Title: Hepatocyte growth factor-like protein (MST1), Homo sapiens

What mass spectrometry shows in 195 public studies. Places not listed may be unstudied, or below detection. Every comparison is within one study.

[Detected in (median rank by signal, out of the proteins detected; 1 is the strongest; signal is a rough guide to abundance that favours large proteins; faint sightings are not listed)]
  exhaled breath condensate (Homo sapiens with Mycobacterium tuberculosis) | rank 110 of 240 (1 study)
  follicular fluid | rank 190 of 590 (2 studies, 140 to 240)
  pancreatic β-like cell spheroids | rank 450 of 2400 (1 study)
  blood serum | rank 190 of 400 (19 studies, middle half 170 to 250)
  vitreous humor | rank 240 of 590 (2 studies, 150 to 340)
  blood plasma | rank 200 of 390 (38 studies, middle half 180 to 220)
  drain fluid | rank 400 of 1500 (1 study)
  aortic valve | rank 660 of 3800 (1 study)
  pleura | rank 800 of 5500 (1 study)
  aqueous humor | rank 380 of 780 (5 studies, 310 to 560)
  amniotic fluid | rank 570 of 1700 (2 studies, 480 to 660)
  wound fluid | rank 390 of 750 (1 study)
  synovial fluid | rank 320 of 490 (1 study)
  cerebrospinal fluid | rank 480 of 990 (12 studies, middle half 450 to 710)
  blood | rank 520 of 950 (1 study)
  urine | rank 770 of 2000 (5 studies, 600 to 1200)
  bronchoalveolar lavage fluid | rank 770 of 1900 (2 studies, 460 to 1100)
  induced hepatocytes | rank 1500 of 5900 (1 study)
  femoral artery | rank 1200 of 3600 (1 study)
  meninges | rank 1200 of 3100 (1 study)
  mural thrombus | rank 880 of 1700 (1 study)
  carotid atherosclerotic plaque | rank 1500 of 4400 (1 study)
  mitral valve | rank 1400 of 3000 (1 study)
  CD4+CCR6+ T cells | rank 1800 of 5000 (1 study)
  sonicate fluid | rank 1300 of 2700 (1 study)
  carotid artery | rank 1200 of 2200 (1 study)
  thoracic aorta | rank 2100 of 6800 (1 study)
  diffuse intrinsic pontine glioma cells | rank 1400 of 2600 (1 study)
  choroid plexus organoids | rank 2300 of 6300 (1 study)
  mesenchymal stem cells | rank 1500 of 2700 (1 study)
  skull | rank 1700 of 3300 (1 study)
  HFF-1 cells | rank 2000 of 4000 (1 study)
  breast | rank 2700 of 7300 (1 study)
  meibomian gland carcinoma cells | rank 2000 of 3800 (1 study)
  hepatocytes | rank 2300 of 4600 (4 studies, 1500 to 3300)
  kidney | rank 2300 of 4500 (1 study)
  placenta barrier model | rank 3000 of 7000 (1 study)
  gingival fibroblasts (Homo sapiens with Human alphaherpesvirus 1) | rank 2600 of 5200 (1 study)
  liver | rank 2800 of 5000 (12 studies, middle half 2500 to 3300)
  right atrium | rank 2900 of 5200 (2 studies, 2800 to 3100)
  left atrium | rank 3000 of 5300 (1 study)
  liver metastasis | rank 3500 of 7000 (1 study)
  skin | rank 2900 of 4800 (1 study)
  right atrial appendage | rank 2700 of 3900 (1 study)
  nasal mucosa | rank 2800 of 4000 (1 study)
  myocardium | rank 3600 of 6000 (1 study)
  left ventricle | rank 3400 of 5000 (1 study)
  interventricular septum | rank 3500 of 5400 (1 study)
  HepG2 cells | rank 4300 of 8000 (6 studies, 1300 to 5600)
  synovial membrane | rank 4200 of 7000 (1 study)
  craniopharyngioma | rank 3600 of 5300 (1 study)
  kidney cortex | rank 4200 of 6200 (1 study)
  iPSC-derived cardiomyocytes | rank 4200 of 6000 (1 study)
  intestinal organoid monolayers (Homo sapiens with microbial community) | rank 4400 of 6300 (1 study)
  lung | rank 5200 of 8800 (1 study)
  ovarian tumor | rank 4900 of 7700 (2 studies, 4400 to 5400)
  colorectal tumor | rank 6300 of 10000 (1 study)
  HT-1080 cells | rank 6100 of 8900 (1 study)

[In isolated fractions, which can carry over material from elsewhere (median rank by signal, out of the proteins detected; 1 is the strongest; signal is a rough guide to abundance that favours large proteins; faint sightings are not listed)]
  blood serum, pH 11 aqueous phase fraction | rank 43 of 180 (1 study)
  synovial fluid, depleted of abundant proteins | rank 65 of 350 (1 study)
  iPSC-derived cardiomyocytes, culture medium | rank 140 of 1500 (1 study)
  blood serum, pH 11 detergent phase fraction | rank 48 of 160 (1 study)
  blood serum, depleted of abundant proteins | rank 100 of 660 (10 studies, middle half 84 to 130)
  pericardial fluid, depleted of abundant proteins | rank 85 of 380 (1 study)
  blood plasma, depleted of abundant proteins (Homo sapiens with Salmonella enterica) | rank 89 of 350 (1 study)
  MDA-MB-231 cells, exosomes | rank 110 of 530 (1 study)
  blood plasma, depleted of abundant proteins | rank 130 of 710 (18 studies, middle half 110 to 150)
  brain microvascular endothelial cells, extracellular vesicles | rank 250 of 1500 (1 study)
  aorta, heparin cation exchange peak | rank 290 of 1900 (1 study)
  blood plasma, perchloric acid-soluble fraction | rank 190 of 660 (1 study)
  leukocyte- and platelet-rich fibrin, culture medium | rank 250 of 900 (1 study)
  MDA-MB-231 cells, culture medium | rank 660 of 3000 (1 study)
  3D bone model, culture medium | rank 590 of 2300 (1 study)
  SW480 cells, culture medium | rank 1300 of 5100 (1 study)

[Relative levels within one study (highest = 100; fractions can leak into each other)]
  hepatocytes 100, Kupffer cells 12
  fractions of blood plasma: depleted of abundant proteins 100, whole 38, extracellular vesicles 23
  fractions of aorta: heparin cation exchange peak 100, whole extract 9, anion exchange late peak 5

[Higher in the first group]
  aortic valve tissue from human patients | severe calcific aortic stenosis vs non-stenotic controls | 2.4-fold (n=9)
  blood plasma of children | MIS-C fully recovered vs MIS-C acute stage | 1.6-fold (n=8)
  low molecular weight protein fraction of human serum | gastric carcinoma after surgery vs healthy controls | 1.7-fold (n=13)
  proliferative early-passage human IMR90 lung fibroblasts | hydrogen peroxide (2 h, lysed 24 h later) vs untreated | 1.9-fold (n=3)
  induced hepatocytes differentiated from human iPSCs in culture vs human induced pluripotent stem cells | induced hepatocytes vs iPSCs, both control | quantified only in iHep control (n=5)
  human Ff-I01 iPSCs differentiated into hepatocyte-like cells in 2D culture | day 7 of differentiation vs day 0 iPSCs | 1.9-fold (n=3)
  human Ff-I01 iPSCs differentiated into hepatocyte-like cells in 2D culture | day 11 of differentiation vs day 0 iPSCs | 2-fold (n=3)
  human Ff-I01 iPSCs differentiated into hepatocyte-like cells in 2D culture | day 13 of differentiation vs day 0 iPSCs | 14-fold (n=3)
  human Ff-I01 iPSCs differentiated into hepatocyte-like cells in 2D culture | day 17 of differentiation vs day 0 iPSCs | 36-fold (n=2)
  human Ff-I01 iPSCs differentiated into hepatocyte-like cells in 2D culture | day 21 of differentiation vs day 0 iPSCs | 28-fold (n=3)
  urine of people in living kidney transplantation | recipients 4 weeks after transplantation vs donors before transplantation | 1.6-fold (n=23)
  tissue-engineered human veins | reconditioning with whole blood vs decellularized | 2.3-fold (n=15)

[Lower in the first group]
  adrenal gland tissue from children | adrenocortical tumour vs normal adrenal tissue | 2.3-fold (n=32)
  large extracellular vesicles isolated from blood plasma of healthy adults | 7 days storage vs immediate processing, citrate tube | quantified only in Citrate 0 d (n=3)
  surgically resected breast tissue from patients with triple-negative breast cancer | triple-negative breast tumor vs matched adjacent non-tumor tissue | 1.8-fold (n=9)
  human gingival fibroblasts cultured in vitro | HSV-1 infection 36 h vs 0 h | 1.7-fold (n=3)
  human gingival fibroblasts cultured in vitro | HSV-1 infection 48 h vs 0 h | 1.5-fold (n=3)
  human HepG2 cells | PRMT6 knockout vs none, both in JMJD5 knockout cells | 1.6-fold (n=3)
  proliferative early-passage human IMR90 lung fibroblasts | Inflachromene (5 days) vs untreated | 6.2-fold (n=3)
  serum-free culture medium of human MDA-MB-231 breast cancer cells | palbociclib (7 days) vs DMSO | 1.7-fold (n=3)

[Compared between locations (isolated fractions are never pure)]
  guanidine-HCl extracts of thoracic aortic aneurysm tissue from patients | heparin cation exchange peak vs protein extract | 11-fold higher (n=4)
  Homo sapiens cerebrospinal fluid | extracellular vesicles vs input CSF | 2.2-fold lower (n=2, technical repeats)
  Homo sapiens | subacromial bursa vs supraspinatus tendon | 3.2-fold lower (n=7)